## Chst12 – Carbohydrate sulfotransferase 12 in Mus musculus

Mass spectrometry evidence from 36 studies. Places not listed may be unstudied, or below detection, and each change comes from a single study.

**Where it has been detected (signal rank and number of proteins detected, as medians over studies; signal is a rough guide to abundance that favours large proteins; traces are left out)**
• Hoxb8-derived neutrophils | #1500 of 3900 (1 study)
• bone marrow neutrophils | #1800 of 4000 (3 studies, 1500 to 2000)
• nucleus pulposus | #2000 of 4300 (1 study)
• dorsal root ganglion | #3000 of 8800 (2 studies, 1300 to 4600)
• podocytes | #2800 of 7400 (1 study)
• blood myeloid cells | #2600 of 6000 (1 study)
• Ba/F3 cells | #2800 of 4900 (1 study)
• lung neutrophils | #2600 of 4200 (1 study)
• pancreatic islets | #3800 of 8500 (2 studies, 3600 to 4000)
• bone marrow inflammatory monocytes | #3400 of 6700 (1 study)
• fibroblasts | #3800 of 7900 (1 study)
• AML cells | #3200 of 5600 (1 study)
• Hoxb8-derived macrophages | #3100 of 5100 (2 studies, 2900 to 3300)
• bone marrow-derived macrophages | #3900 of 7800 (1 study)
• hepatoma cells | #4300 of 8600 (1 study)
• thoracic aorta | #4500 of 7900 (1 study)
• NIH-3T3 cells | #4500 of 6800 (1 study)
• peritoneal macrophages | #4500 of 6800 (1 study)
• hematopoietic progenitor cells | #4500 of 6600 (1 study)
• bone marrow | #4800 of 7600 (2 studies, 4100 to 5600)
• lung fibroblasts | #4700 of 7100 (1 study)
• subcutaneous adipose tissue | #5300 of 8700 (1 study)
• visceral adipose tissue | #5400 of 8700 (1 study)

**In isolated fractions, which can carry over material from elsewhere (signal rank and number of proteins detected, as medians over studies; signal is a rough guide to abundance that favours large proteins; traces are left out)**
• bone marrow, membranes | #2400 of 8900 (1 study)

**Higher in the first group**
• trametinib plus nintedanib (3 days) vs untreated, in secreted proteins in concentrated culture supernatant of mouse 9091 pancreatic cancer cells: 1.6× (n=3)
• trametinib plus nintedanib (7 days) vs untreated, in secreted proteins in concentrated culture supernatant of mouse 9091 pancreatic cancer cells: 1.8× (n=3)
• quizartinib (24 h) vs untreated, in mouse Ba/F3 cells expressing FLT3-ITD with the insertion in the juxtamembrane domain: 2.3× (n=4)
• T-cadherin siRNA vs control siRNA, in C2C12 mouse myotubes: 1.6× (n=4)
• CYLD-deficient vs wild-type, day 4 of reprogramming, in mouse embryonic fibroblasts and early iPSC colonies during reprogramming with Yamanaka factors: 1.6× (n=3)
• day 4 neutrophils vs day 0 progenitors, control cells, in neutrophils differentiated from mouse Hoxb8 cells for 4 days vs mouse Hoxb8 cell-derived progenitors, before differentiation: 18× (n=3)
• APP NL-G-F knock-in vs wild type, 12 months old, in CD11b-positive microglia isolated from cerebrum of mice: 4.7× (n=3)
• zygotene vs leptotene spermatocytes, in sorted male germ cells from mouse testis: 1.8× (n=3)
• hypoxia vs normoxia, wild type, in murine T cells: 1.7× (n=4)

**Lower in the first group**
• day 3 vs day 0 of reprogramming, CYLD-deficient, in mouse embryonic fibroblasts and early iPSC colonies during reprogramming with Yamanaka factors: 1.7× (n=3)
• Borcs7 knockout vs vector control, in Hoxb8-derived mouse macrophages: 1.5× (n=8)
• beta-cell Vps41 knockout vs floxed control, in pancreatic islets of female mice: 2.3× (n=3)